**Protein YhfA (yhfA) in Escherichia coli**

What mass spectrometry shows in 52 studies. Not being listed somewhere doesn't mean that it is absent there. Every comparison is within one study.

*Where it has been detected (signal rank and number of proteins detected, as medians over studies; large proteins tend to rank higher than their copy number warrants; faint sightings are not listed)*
  cultured cells (Escherichia coli with Escherichia phage hildybeyeler) [rank 820 of 2400 (1 study)]
  cultured cells [rank 850 of 1800 (48 studies, middle half 640 to 980)]
  biofilm [rank 970 of 2400 (1 study)]
  cultured cells (Escherichia coli with Eggerthella lenta) [rank 830 of 1300 (1 study)]
  cultured cells (Escherichia coli with Piromyces finnis) [rank 980 of 1600 (1 study)]
  cultured cells (Escherichia coli with Escherichia virus T7) [rank 1500 of 2700 (1 study)]

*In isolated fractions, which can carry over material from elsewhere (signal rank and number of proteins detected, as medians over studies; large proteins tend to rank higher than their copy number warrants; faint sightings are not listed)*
  cultured cells, soluble fraction [rank 260 of 2100 (1 study)]
  cultured cells, insoluble fraction [rank 470 of 2100 (1 study)]

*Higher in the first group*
  engineered formatotrophic Escherichia coli K4 strains; evolved K4Me2 vs K4e parental strain: 1.6× (n=3)

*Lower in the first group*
  Escherichia coli BW25113 cells grown in Mueller Hinton broth, stationary phase; tolC ybjP double deletion vs wild type, stationary phase: 1.5× (n=3)